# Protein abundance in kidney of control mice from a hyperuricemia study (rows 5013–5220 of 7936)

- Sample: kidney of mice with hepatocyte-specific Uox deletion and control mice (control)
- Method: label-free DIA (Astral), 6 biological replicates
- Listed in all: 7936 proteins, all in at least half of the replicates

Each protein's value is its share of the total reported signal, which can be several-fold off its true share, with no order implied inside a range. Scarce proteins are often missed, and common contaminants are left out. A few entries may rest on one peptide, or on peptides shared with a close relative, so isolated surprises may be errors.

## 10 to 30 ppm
{"gene": "1810009N02Rik", "accession": "Q9D927", "description": "Uncharacterized protein"}
{"gene": "Acp2", "accession": "P24638", "description": "Lysosomal acid phosphatase"}
{"gene": "Adgre5", "accession": "Q9Z0M6", "description": "Adhesion G protein-coupled receptor E5"}
{"gene": "Aebp1", "accession": "Q640N1", "description": "Adipocyte enhancer-binding protein 1"}
{"gene": "Agap1", "accession": "Q8BXK8", "description": "Arf-GAP with GTPase, ANK repeat and PH domain-containing protein 1"}
{"gene": "Agpat5", "accession": "Q9D1E8", "description": "1-acyl-sn-glycerol-3-phosphate acyltransferase epsilon"}
{"gene": "Ahctf1", "accession": "Q8CJF7", "description": "Protein ELYS"}
{"gene": "Akap1", "accession": "O08715", "description": "A-kinase anchor protein 1, mitochondrial"}
{"gene": "Akt2", "accession": "Q60823", "description": "RAC-beta serine/threonine-protein kinase"}
{"gene": "Ankrd54", "accession": "Q91WK7", "description": "Ankyrin repeat domain-containing protein 54"}
{"gene": "Ano10", "accession": "Q8BH79", "description": "Anoctamin-10"}
{"gene": "Ap1g2", "accession": "O88512", "description": "AP-1 complex subunit gamma-like 2"}
{"gene": "Ap3s1", "accession": "Q9DCR2", "description": "AP-3 complex subunit sigma-1"}
{"gene": "Arap3", "accession": "Q8R5G7", "description": "Arf-GAP with Rho-GAP domain, ANK repeat and PH domain-containing protein 3"}
{"gene": "Arhgap25", "accession": "Q8BYW1", "description": "Rho GTPase-activating protein 25"}
{"gene": "Armt1", "accession": "A6H630", "description": "Damage-control phosphatase ARMT1"}
{"gene": "Asap2", "accession": "Q7SIG6", "description": "Arf-GAP with SH3 domain, ANK repeat and PH domain-containing protein 2"}
{"gene": "Aspn", "accession": "Q99MQ4", "description": "Asporin"}
{"gene": "Atxn2l", "accession": "Q7TQH0", "description": "Ataxin-2-like protein"}
{"gene": "Avl9", "accession": "Q80U56", "description": "Late secretory pathway protein AVL9 homolog"}
{"gene": "Bak1", "accession": "O08734", "description": "Bcl-2 homologous antagonist/killer"}
{"gene": "Bco2", "accession": "Q99NF1", "description": "Carotenoid-cleaving dioxygenase, mitochondrial"}
{"gene": "Bltp3a", "accession": "B2KF50", "description": "UHRF1 (ICBP90) binding protein 1"}
{"gene": "Brd7", "accession": "O88665", "description": "Bromodomain-containing protein 7"}
{"gene": "Btnl9", "accession": "Q8BJE2", "description": "Butyrophilin-like protein 9"}
{"gene": "C1galt1c1", "accession": "Q9JMG2", "description": "C1GALT1-specific chaperone 1"}
{"gene": "C1qtnf3", "accession": "Q9ES30", "description": "Complement C1q tumor necrosis factor-related protein 3"}
{"gene": "Ca8", "accession": "P28651", "description": "Carbonic anhydrase-related protein"}
{"gene": "Cd2bp2", "accession": "Q9CWK3", "description": "CD2 antigen cytoplasmic tail-binding protein 2"}
{"gene": "Cdc37l1", "accession": "Q9CZP7", "description": "Hsp90 co-chaperone Cdc37-like 1"}
{"gene": "Cdc42ep1", "accession": "Q91W92", "description": "Cdc42 effector protein 1"}
{"gene": "Cdh6", "accession": "P97326", "description": "Cadherin-6"}
{"gene": "Cdkn1b", "accession": "P46414", "description": "Cyclin-dependent kinase inhibitor 1B"}
{"gene": "Cfap69", "accession": "Q8BH53", "description": "Cilia- and flagella-associated protein 69"}
{"gene": "Cfhr2", "accession": "Q4LDF6", "description": "Complement factor H-related 2"}
{"gene": "Cggbp1", "accession": "Q8BHG9", "description": "CGG triplet repeat-binding protein 1"}
{"gene": "Chd3", "accession": "B1AR17", "description": "DNA helicase"}
{"gene": "Ckm", "accession": "P07310", "description": "Creatine kinase M-type"}
{"gene": "Ckmt2", "accession": "Q6P8J7", "description": "Creatine kinase S-type, mitochondrial"}
{"gene": "Cldn7", "accession": "Q9Z261", "description": "Claudin-7"}
{"gene": "Clic3", "accession": "Q9D7P7", "description": "Chloride intracellular channel protein 3"}
{"gene": "Cnot2", "accession": "Q8C5L3", "description": "CCR4-NOT transcription complex subunit 2"}
{"gene": "Copz2", "accession": "Q9JHH9", "description": "Coatomer subunit zeta-2"}
{"gene": "Creb1", "accession": "Q01147", "description": "Cyclic AMP-responsive element-binding protein 1"}
{"gene": "Cst6", "accession": "Q8K397", "description": "Cst6 protein"}
{"gene": "Ctcf", "accession": "Q61164", "description": "Transcriptional repressor CTCF"}
{"gene": "Cyp4v2", "accession": "Q9DBW0", "description": "Cytochrome P450 4V2"}
{"gene": "Dcaf5", "accession": "Q80T85", "description": "DDB1- and CUL4-associated factor 5"}
{"gene": "Degs1", "accession": "O09005", "description": "Sphingolipid delta(4)-desaturase DES1"}
{"gene": "Dhx36", "accession": "Q8VHK9", "description": "ATP-dependent DNA/RNA helicase DHX36"}
{"gene": "Dnm1", "accession": "P39053", "description": "Dynamin-1"}
{"gene": "Dynlt3", "accession": "P56387", "description": "Dynein light chain Tctex-type 3"}
{"gene": "Elmod2", "accession": "Q8BGF6", "description": "ELMO domain-containing protein 2"}
{"gene": "Emc3", "accession": "Q99KI3", "description": "ER membrane protein complex subunit 3"}
{"gene": "Eml4", "accession": "Q3UMY5", "description": "Echinoderm microtubule-associated protein-like 4"}
{"gene": "Emp2", "accession": "O88662", "description": "Epithelial membrane protein 2"}
{"gene": "Epg5", "accession": "Q80TA9", "description": "Ectopic P granules protein 5 homolog"}
{"gene": "Erc1", "accession": "Q99MI1", "description": "ELKS/Rab6-interacting/CAST family member 1"}
{"gene": "Erc2", "accession": "Q6PH08", "description": "ERC protein 2"}
{"gene": "Esrp2", "accession": "Q8K0G8", "description": "Epithelial splicing regulatory protein 2"}
{"gene": "Etv6", "accession": "P97360", "description": "Transcription factor ETV6"}
{"gene": "Extl3", "accession": "Q9WVL6", "description": "Exostosin-like 3"}
{"gene": "F13a1", "accession": "Q8BH61", "description": "Coagulation factor XIII A chain"}
{"gene": "F13b", "accession": "Q07968", "description": "Coagulation factor XIII B chain"}
{"gene": "Fam120c", "accession": "Q8C3F2", "description": "Constitutive coactivator of PPAR-gamma-like protein 2"}
{"gene": "Fbxl20", "accession": "Q9CZV8", "description": "F-box/LRR-repeat protein 20"}
{"gene": "Fbxw17", "accession": "Q8CFE8", "description": "F-box and WD-40 domain protein 17"}
{"gene": "Fgr", "accession": "P14234", "description": "Tyrosine-protein kinase Fgr"}
{"gene": "Fmnl2", "accession": "A2APV2", "description": "Formin-like protein 2"}
{"gene": "Fmo9", "accession": "Q14DP9", "description": "Flavin-containing monooxygenase"}
{"gene": "Fnbp4", "accession": "Q6ZQ03", "description": "Formin-binding protein 4"}
{"gene": "Frk", "accession": "Q922K9", "description": "Tyrosine-protein kinase FRK"}
{"gene": "gag-pol", "accession": "Q1W5W7", "description": "Putative gag-pol protein"}
{"gene": "Gcc2", "accession": "Q8CHG3", "description": "GRIP and coiled-coil domain-containing protein 2"}
{"gene": "Gpat3", "accession": "Q8C0N2", "description": "Glycerol-3-phosphate acyltransferase 3"}
{"gene": "Gtf3c3", "accession": "Q3TMP1", "description": "General transcription factor IIIC, polypeptide 3"}
{"gene": "Hikeshi", "accession": "Q9DD02", "description": "Protein Hikeshi"}
{"gene": "Hook2", "accession": "Q7TMK6", "description": "Protein Hook homolog 2"}
{"gene": "Hsd3b2", "accession": "P26149", "description": "3 beta-hydroxysteroid dehydrogenase/Delta 5-->4-isomerase type 2"}
{"gene": "Ifi211", "accession": "P0DOV1", "description": "Interferon-activable protein 211"}
{"gene": "Igf2bp2", "accession": "Q5SF07", "description": "Insulin-like growth factor 2 mRNA-binding protein 2"}
{"gene": "Ighg", "accession": "Q91Z05", "description": "Ighg protein"}
{"gene": "Ighv5-16", "accession": "A0A075B5R0", "description": "Immunoglobulin heavy variable 5-16"}
{"gene": "Igkv16-104", "accession": "A0A0B4J1I1", "description": "Immunoglobulin kappa variable 16-104"}
{"gene": "IntS13", "accession": "Q8QZV7", "description": "Integrator complex subunit 13"}
{"gene": "Ints4", "accession": "Q8CIM8", "description": "Integrator complex subunit 4"}
{"gene": "Itgb2", "accession": "P11835", "description": "Integrin beta-2"}
{"gene": "Kcnk1", "accession": "O08581", "description": "Potassium channel subfamily K member 1"}
{"gene": "Klc3", "accession": "Q91W40", "description": "Kinesin light chain 3"}
{"gene": "Lama2", "accession": "Q60675", "description": "Laminin subunit alpha-2"}
{"gene": "Limd1", "accession": "Q9QXD8", "description": "LIM domain-containing protein 1"}
{"gene": "Lrch3", "accession": "Q8BVU0", "description": "DISP complex protein LRCH3"}
{"gene": "Ltn1", "accession": "Q6A009", "description": "E3 ubiquitin-protein ligase listerin"}
{"gene": "Lyrm2", "accession": "Q8R033", "description": "LYR motif-containing protein 2"}
{"gene": "Lyz1", "accession": "P17897", "description": "Lysozyme C-1"}
{"gene": "Lzic", "accession": "Q8K3C3", "description": "Protein LZIC"}
{"gene": "Maco1", "accession": "Q7TQE6", "description": "Macoilin"}
{"gene": "Map3k4", "accession": "O08648", "description": "Mitogen-activated protein kinase kinase kinase 4"}
{"gene": "Matn2", "accession": "O08746", "description": "Matrilin-2"}
{"gene": "Mblac1", "accession": "Q8BWY4", "description": "Metallo-beta-lactamase domain-containing protein 1"}
{"gene": "Mcm2", "accession": "P97310", "description": "DNA replication licensing factor MCM2"}
{"gene": "Med29", "accession": "Q9DB91", "description": "Mediator of RNA polymerase II transcription subunit 29"}
{"gene": "Mettl2", "accession": "Q8BMK1", "description": "tRNA N(3)-cytidine methyltransferase METTL2"}
{"gene": "Mettl9", "accession": "Q9EPL4", "description": "Protein-L-histidine N-pros-methyltransferase"}
{"gene": "Mrc1", "accession": "Q61830", "description": "Macrophage mannose receptor 1"}
{"gene": "Mroh1", "accession": "E0CZ22", "description": "Maestro heat-like repeat-containing protein family member 1"}
{"gene": "Msh6", "accession": "P54276", "description": "DNA mismatch repair protein Msh6"}
{"gene": "Mtmr9", "accession": "Q9Z2D0", "description": "Myotubularin-related protein 9"}
{"gene": "Mturn", "accession": "Q8CGA4", "description": "Maturin"}
{"gene": "Mxra7", "accession": "Q9CZH7", "description": "Matrix-remodeling-associated protein 7"}
{"gene": "Mxra8", "accession": "Q9DBV4", "description": "Matrix remodeling-associated protein 8"}
{"gene": "Nadsyn1", "accession": "Q711T7", "description": "Glutamine-dependent NAD(+) synthetase"}
{"gene": "Nfkbib", "accession": "Q60778", "description": "NF-kappa-B inhibitor beta"}
{"gene": "Nos1ap", "accession": "Q9D3A8", "description": "Carboxyl-terminal PDZ ligand of neuronal nitric oxide synthase protein"}
{"gene": "Nras", "accession": "P08556", "description": "GTPase NRas"}
{"gene": "Nup188", "accession": "Q6ZQH8", "description": "Nucleoporin NUP188"}
{"gene": "Nwd1", "accession": "A6H603", "description": "NACHT domain- and WD repeat-containing protein 1"}
{"gene": "Os9", "accession": "Q8K2C7", "description": "Protein OS-9"}
{"gene": "Pcnp", "accession": "Q6P8I4", "description": "PEST proteolytic signal-containing nuclear protein"}
{"gene": "Pde3a", "accession": "Q9Z0X4", "description": "cGMP-inhibited 3',5'-cyclic phosphodiesterase 3A"}
{"gene": "Pdss2", "accession": "Q33DR3", "description": "All trans-polyprenyl-diphosphate synthase PDSS2"}
{"gene": "Pex10", "accession": "B1AUE5", "description": "Peroxisome biogenesis factor 10"}
{"gene": "Pex11g", "accession": "Q6P6M5", "description": "Peroxisomal membrane protein 11C"}
{"gene": "Pgap1", "accession": "Q3UUQ7", "description": "GPI inositol-deacylase"}
{"gene": "Pgs1", "accession": "Q8BHF7", "description": "CDP-diacylglycerol--glycerol-3-phosphate 3-phosphatidyltransferase, mitochondrial"}
{"gene": "Phkb", "accession": "Q7TSH2", "description": "Phosphorylase b kinase regulatory subunit beta"}
{"gene": "Phyhipl", "accession": "Q8BGT8", "description": "Phytanoyl-CoA hydroxylase-interacting protein-like"}
{"gene": "Pi16", "accession": "Q9ET66", "description": "Peptidase inhibitor 16"}
{"gene": "Pigk", "accession": "Q9CXY9", "description": "GPI-anchor transamidase"}
{"gene": "Pip5k1c", "accession": "O70161", "description": "Phosphatidylinositol 4-phosphate 5-kinase type-1 gamma"}
{"gene": "Plaat3", "accession": "Q8R3U1", "description": "Phospholipase A and acyltransferase 3"}
{"gene": "Plekhb2", "accession": "Q9QZC7", "description": "Pleckstrin homology domain-containing family B member 2"}
{"gene": "Plk4", "accession": "Q64702", "description": "Serine/threonine-protein kinase PLK4"}
{"gene": "Poldip3", "accession": "Q8BG81", "description": "Polymerase delta-interacting protein 3"}
{"gene": "Polr2j", "accession": "O08740", "description": "DNA-directed RNA polymerase II subunit RPB11"}
{"gene": "Polrmt", "accession": "Q8BKF1", "description": "DNA-directed RNA polymerase, mitochondrial"}
{"gene": "Ppie", "accession": "Q9QZH3", "description": "Peptidyl-prolyl cis-trans isomerase E"}
{"gene": "Ppp1r1b", "accession": "Q60829", "description": "Protein phosphatase 1 regulatory subunit 1B"}
{"gene": "Ppp4r1", "accession": "Q8K2V1", "description": "Serine/threonine-protein phosphatase 4 regulatory subunit 1"}
{"gene": "Prepl", "accession": "Q8C167", "description": "Prolyl endopeptidase-like"}
{"gene": "Ptcd2", "accession": "Q8R3K3", "description": "Pentatricopeptide repeat-containing protein 2, mitochondrial"}
{"gene": "Pten", "accession": "O08586", "description": "Phosphatidylinositol 3,4,5-trisphosphate 3-phosphatase and dual-specificity protein phosphatase PTEN"}
{"gene": "Q920E7", "accession": "Q920E7", "description": "Pterin-mimicking anti-idiotope heavy chain variable region"}
{"gene": "Rab27b", "accession": "Q99P58", "description": "Ras-related protein Rab-27B"}
{"gene": "Rap2b", "accession": "P61226", "description": "Ras-related protein Rap-2b"}
{"gene": "Reps2", "accession": "Q80XA6", "description": "RalBP1-associated Eps domain-containing protein 2"}
{"gene": "Rfc3", "accession": "Q8R323", "description": "Replication factor C subunit 3"}
{"gene": "Rmnd5a", "accession": "Q80YQ8", "description": "E3 ubiquitin-protein ligase RMND5A"}
{"gene": "Rnf123", "accession": "Q5XPI3", "description": "E3 ubiquitin-protein ligase RNF123"}
{"gene": "Rnf31", "accession": "Q924T7", "description": "E3 ubiquitin-protein ligase RNF31"}
{"gene": "Rrs1", "accession": "Q9CYH6", "description": "Ribosome biogenesis regulatory protein homolog"}
{"gene": "Safb2", "accession": "Q80YR5", "description": "Scaffold attachment factor B2"}
{"gene": "Saraf", "accession": "Q8R3Q0", "description": "Store-operated calcium entry-associated regulatory factor"}
{"gene": "Sbspon", "accession": "Q3UPR9", "description": "Somatomedin-B and thrombospondin type-1 domain-containing protein"}
{"gene": "Scamp5", "accession": "Q9JKD3", "description": "Secretory carrier-associated membrane protein 5"}
{"gene": "Sdc2", "accession": "P43407", "description": "Syndecan-2"}
{"gene": "Serpina1e", "accession": "Q00898", "description": "Alpha-1-antitrypsin 1-5"}
{"gene": "Slc12a6", "accession": "Q924N4", "description": "Solute carrier family 12 member 6"}
{"gene": "Slc30a6", "accession": "Q8BJM5", "description": "Zinc transporter 6"}
{"gene": "Slc35a1", "accession": "Q61420", "description": "CMP-sialic acid transporter"}
{"gene": "Slc35b4", "accession": "Q8CIA5", "description": "Nucleotide sugar transporter SLC35B4"}
{"gene": "Slco3a1", "accession": "Q8R3L5", "description": "Solute carrier organic anion transporter family member 3A1"}
{"gene": "Smad2", "accession": "Q62432", "description": "Mothers against decapentaplegic homolog 2"}
{"gene": "Smndc1", "accession": "Q8BGT7", "description": "Survival of motor neuron-related-splicing factor 30"}
{"gene": "Smpd4", "accession": "Q6ZPR5", "description": "Sphingomyelin phosphodiesterase 4"}
{"gene": "Snapin", "accession": "Q9Z266", "description": "SNARE-associated protein Snapin"}
{"gene": "Spon1", "accession": "Q8VCC9", "description": "Spondin-1"}
{"gene": "Srxn1", "accession": "Q9D975", "description": "Sulfiredoxin-1"}
{"gene": "Stab1", "accession": "Q8R4Y4", "description": "Stabilin-1"}
{"gene": "Stam2", "accession": "O88811", "description": "Signal transducing adapter molecule 2"}
{"gene": "Stom", "accession": "P54116", "description": "Stomatin"}
{"gene": "Tbc1d32", "accession": "Q3URV1", "description": "Protein broad-minded"}
{"gene": "Tdrd7", "accession": "Q8K1H1", "description": "Tudor domain-containing protein 7"}
{"gene": "Terf2", "accession": "O35144", "description": "Telomeric repeat-binding factor 2"}
{"gene": "Tesc", "accession": "Q9JKL5", "description": "Calcineurin B homologous protein 3"}
{"gene": "Tex2", "accession": "Q6ZPJ0", "description": "Testis-expressed protein 2"}
{"gene": "Thbd", "accession": "P15306", "description": "Thrombomodulin"}
{"gene": "Thoc6", "accession": "Q5U4D9", "description": "THO complex subunit 6 homolog"}
{"gene": "Thoc7", "accession": "Q7TMY4", "description": "THO complex subunit 7 homolog"}
{"gene": "Tk2", "accession": "Q9R088", "description": "Thymidine kinase 2, mitochondrial"}
{"gene": "Tmcc3", "accession": "Q8R310", "description": "Transmembrane and coiled-coil domain protein 3"}
{"gene": "Tmem209", "accession": "Q8BRG8", "description": "Transmembrane protein 209"}
{"gene": "Tmem243", "accession": "A0A0G2JEH3", "description": "Transmembrane protein 243, mitochondrial"}
{"gene": "Tmem70", "accession": "Q921N7", "description": "Transmembrane protein 70, mitochondrial"}
{"gene": "Tnc", "accession": "Q80YX1", "description": "Tenascin"}
{"gene": "Tomm34", "accession": "Q9CYG7", "description": "Mitochondrial import receptor subunit TOM34"}
{"gene": "Tp53bp1", "accession": "P70399", "description": "TP53-binding protein 1"}
{"gene": "Trappc2", "accession": "Q9CQP2", "description": "Trafficking protein particle complex subunit 2"}
{"gene": "Trmt2a", "accession": "Q8BNV1", "description": "tRNA (uracil-5-)-methyltransferase homolog A"}
{"gene": "Ttc4", "accession": "Q8R3H9", "description": "Tetratricopeptide repeat protein 4"}
{"gene": "Tubb3", "accession": "Q9ERD7", "description": "Tubulin beta-3 chain"}
{"gene": "Txnl4a", "accession": "P83877", "description": "Thioredoxin-like protein 4A"}
{"gene": "Tyw5", "accession": "A2RSX7", "description": "tRNA wybutosine-synthesizing protein 5"}
{"gene": "Ubac2", "accession": "Q8R1K1", "description": "Ubiquitin-associated domain-containing protein 2"}
{"gene": "Ubr3", "accession": "Q5U430", "description": "E3 ubiquitin-protein ligase UBR3"}
{"gene": "Ugt2b37", "accession": "Q8VCN3", "description": "UDP-glucuronosyltransferase"}
{"gene": "Uvrag", "accession": "Q8K245", "description": "UV radiation resistance-associated protein"}
{"gene": "Vti1a", "accession": "O89116", "description": "Vesicle transport through interaction with t-SNAREs homolog 1A"}
{"gene": "Wdr20", "accession": "Q9D5R2", "description": "WD repeat-containing protein 20"}
{"gene": "Wdr48", "accession": "Q8BH57", "description": "WD repeat-containing protein 48"}
{"gene": "Wls", "accession": "Q6DID7", "description": "Protein wntless homolog"}
{"gene": "Wwc1", "accession": "Q5SXA9", "description": "Protein KIBRA"}
{"gene": "Yap1", "accession": "P46938", "description": "Transcriptional coactivator YAP1"}
{"gene": "Yif1a", "accession": "Q91XB7", "description": "Protein YIF1A"}
{"gene": "Yipf3", "accession": "Q3UDR8", "description": "Protein YIPF3"}
{"gene": "Yipf5", "accession": "Q9EQQ2", "description": "Protein YIPF5"}
{"gene": "Zfp850", "accession": "J3QPC5", "description": "Zinc finger protein 850"}
{"gene": "Zw10", "accession": "O54692", "description": "Centromere/kinetochore protein zw10 homolog"}